Zea mays FPS (Farnesyl pyrophosphate synthase)

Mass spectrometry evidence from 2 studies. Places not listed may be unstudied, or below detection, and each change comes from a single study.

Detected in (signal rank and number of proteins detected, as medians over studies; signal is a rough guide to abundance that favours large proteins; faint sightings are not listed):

root (Zea mays with Herbaspirillum seropedicae)  #500 of 1000 (1 study)
leaf  #900 of 1500 (1 study)

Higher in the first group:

leaves of popcorn maize seedlings of the osmotic-sensitive inbred line 1877-3 | PEG osmotic stress vs control in sensitive line | 1.5× (n=3)